== Whole-cell proteome of untreated wild-type mouse embryonic stem cells in Lif medium [1-264 of 5033] ==

Wild-type mouse embryonic stem cells were primed by culture in serum medium with Lif alone, without the 2i inhibitors, a state with high DNA methyltransferase activity. A small portion of each harvest was lysed in NP-40/SDS buffer and the cleared lysate analysed as the whole proteome. These untreated cells served as controls for treatment with the DNA methyltransferase-trapping drugs decitabine and azacytidine.

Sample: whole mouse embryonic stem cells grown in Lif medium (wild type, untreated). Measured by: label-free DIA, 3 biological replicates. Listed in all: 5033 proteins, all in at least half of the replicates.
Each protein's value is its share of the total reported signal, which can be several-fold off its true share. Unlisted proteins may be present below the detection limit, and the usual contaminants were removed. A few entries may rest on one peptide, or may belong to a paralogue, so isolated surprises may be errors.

- Hsp90ab1  3%
- Pkm  1.5%
- Prdx1  1.4%
- H4c1  1.2%
- Gapdh  1.1%
- Tuba1b/Tuba1a/Tuba1c  1.1%
- Actb/Actg1  1%
- Hspa8  0.83%
- Rpl27a  0.8%
- Eef1a1  0.79%
- Rpl27  0.66%
- Prdx4  0.66%, found in 2 of 3
- Rpl18  0.65%
- Rpl6  0.64%
- Rpl22  0.63%
- Ldha  0.61%
- Tubb5  0.6%
- Rpl13a  0.56%
- Hspe1  0.55%
- Ncl  0.54%
- Ppia  0.53%
- Rpl7  0.52%
- Tuba3a  0.52%
- Ran  0.5%
- Trim28  0.48%
- Nme1  0.48%
- Eef2  0.46%
- Pfn1  0.45%
- Eif4a1  0.45%
- Hnrnpa2b1  0.44%
- Set  0.41%
- Rps18  0.41%
- Eno1  0.4%
- Rps16  0.39%
- Npm1  0.39%
- Rps3  0.38%
- Rps25  0.36%
- H1-2  0.35%
- Aldoa  0.35%
- Rps6  0.35%
- Atp5f1a  0.35%
- Rps21  0.34%
- Rpl15  0.34%
- Rps3a  0.34%
- Rps15a  0.34%
- Rps9  0.33%
- Ywhae  0.33%
- Rps27a  0.33%
- Rpsa  0.33%
- Hspa9  0.32%
- Fau  0.3%
- Rpl13  0.3%
- Rpl36  0.3%
- Rps17  0.3%
- Pgam1  0.29%
- Rpl17  0.29%
- Rpl7a  0.28%
- Ddx5  0.28%
- Cct8  0.28%
- Rpl30  0.27%
- Upp1  0.27%
- Rack1  0.25%
- Rps2  0.24%
- Rplp0  0.24%
- Rplp2  0.23%
- Hsp90aa1  0.23%
- Gm5478  0.23%
- Crebrf  0.23%, found in 2 of 3
- Vcp  0.23%
- Rps13  0.23%
- Rpl35  0.22%
- Pcbp1  0.21%
- Rpl4  0.21%
- Ywhaz  0.21%
- Mif  0.21%
- Mdh2  0.21%
- Atp5f1b  0.2%
- Hnrnpa1  0.2%
- Cct3  0.19%
- Srsf1  0.19%
- Rps14  0.19%
- Stip1  0.19%
- Pabpc1  0.19%
- Fkbp4  0.18%
- Hspd1  0.18%
- Rpl36a  0.18%
- Rps19  0.18%
- Slc25a5  0.18%, found in 2 of 3
- Pgk1  0.18%
- Rpl38  0.18%
- Rida  0.18%
- Cfl1  0.18%
- Rps12  0.17%
- Hspa4  0.17%
- Rps10  0.17%
- Rps8  0.17%
- Tpm3  0.17%
- Rab1b  0.17%
- Rpl28  0.17%
- Snrpd3  0.17%
- H1-4  0.17%
- Prdx2  0.16%
- Hspa5  0.16%
- Hnrnpa3  0.16%
- Rpl23a  0.16%
- Rpl9  0.16%
- Ddx39a  0.15%
- Hspb1  0.15%
- Stmn1  0.15%
- Calr  0.15%
- P4hb  0.15%
- Got2  0.15%
- Eef1g  0.14%
- Cox6b1  0.14%
- Tdh  0.14%
- Slc25a4  0.14%
- Fbl  0.14%
- Tcp1  0.14%
- Atic  0.14%
- Elob  0.14%
- L1td1  0.14%
- Rab15  0.14%, found in 2 of 3
- Cct4  0.13%
- Rps28  0.13%
- Ocln  0.13%
- Mat2a  0.13%
- Hnrnpk  0.13%
- Psma7  0.13%
- Mcm3  0.13%
- Hnrnpu  0.13%
- Phb1  0.13%
- Hint1  0.13%
- Srsf6  0.13%
- Lrrc59  0.13%
- Rpl19  0.13%
- Rps4x  0.12%
- Nasp  0.12%
- Kpna2  0.12%
- Tpi1  0.12%
- Paics  0.12%
- Ahcy  0.12%
- Ube2n  0.12%
- Fus  0.12%
- Rpl24  0.12%
- Akr1b1  0.11%
- Ddx3x  0.11%
- Ddx21  0.11%
- Fubp1  0.11%
- Ppid  0.11%
- Armc10  0.11%
- Fkbp3  0.11%
- Rbbp4  0.11%
- Cct7  0.11%
- H1-5  0.11%
- Cox4i1  0.11%
- Tuba4a  0.11%
- Msh6  0.11%
- Mdh1  0.11%
- Aars1  0.11%
- Pa2g4  0.11%
- Eif2s1  0.11%
- Vdac1  0.1%
- Hsp90b1  0.1%
- Rpl14  0.1%
- Dnmt3l  0.1%
- Cct2  0.1%
- Pcna  0.1%
- Tubb4b  0.1%
- Wdr3  0.1%
- Rps11  0.1%
- Far1  0.1%
- Prdx6  0.1%
- Shmt2  0.099%
- Gdi2  0.099%
- Tufm  0.097%
- Eif4b  0.097%
- Vdac2  0.096%
- Mybbp1a  0.095%
- Igf2bp1  0.095%
- Anp32a  0.094%
- Dhx9  0.094%
- Cct6a  0.094%
- Prmt1  0.093%
- Sfpq  0.093%
- Aprt  0.092%
- Pdia3  0.092%
- Phgdh  0.091%
- Cct5  0.091%
- Get3  0.091%
- Phb2  0.09%
- Pcbp2  0.09%
- Kpnb1  0.09%
- Ywhaq  0.09%
- Flna  0.089%
- Sarnp  0.089%
- Nudc  0.088%
- Ranbp1  0.087%
- Eef1d  0.087%
- Taldo1  0.087%
- Actn4  0.086%
- Rtn4  0.086%
- Glud1  0.086%
- Eef1b  0.086%
- Eif4a3  0.085%
- Sub1  0.085%
- Ruvbl2  0.084%
- Nme2  0.084%, found in 2 of 3
- Srsf3  0.084%
- Eif3k  0.083%
- Ogt  0.083%
- Cltc  0.083%
- Eif6  0.083%
- Rcc2  0.083%
- Snd1  0.083%
- Cacybp  0.083%
- Sec61b  0.082%
- Cfap46  0.082%, found in 2 of 3
- Rpl12  0.082%
- Khsrp  0.082%
- Elavl1  0.081%
- Psma1  0.081%
- Msh2  0.08%
- Mcm2  0.08%
- Psmd13  0.079%
- Nop2  0.079%
- Gtf3c6  0.079%, found in 2 of 3
- Nolc1  0.079%
- Rps20  0.079%
- Nipsnap1  0.079%
- Ddb1  0.078%
- Rpl31  0.078%
- Rpl5  0.077%
- Txn  0.076%
- Rpl3  0.076%
- Hnrnpc  0.076%
- Farsb  0.076%
- Tubb2b  0.075%
- Hnrnpd  0.075%
- Cox7c  0.075%
- Vim  0.075%
- Bzw1  0.075%
- Mcm7  0.075%
- Mcm4  0.074%
- H2az1/H2az2  0.074%
- Rpl35a  0.074%
- Wdr82  0.074%
- Cand1  0.074%
- Ndufa4  0.074%
- Hnrnpm  0.073%
- Ckb  0.073%
- Tpt1  0.073%
- Slc2a1  0.073%
- Fxr1  0.072%
- Anxa2  0.072%
- Fasn  0.072%
- Sf3b2  0.072%
- Ppp2ca  0.071%
- Uqcrfs1  0.071%
- Rab7a  0.07%
- Rpl26  0.07%
- G3bp1  0.07%
- Fscn1  0.07%
- Eftud2  0.07%
- Eif3c  0.07%

Chaperones such as HSP90-beta and HSC70, together with glycolytic enzymes (pyruvate kinase, GAPDH, LDHA, enolase), cytoskeletal proteins and many ribosomal proteins, lead the list. This is the usual profile of a rapidly dividing cultured cell. TRIM28, a corepressor highly expressed in embryonic stem cells, also ranks near the top.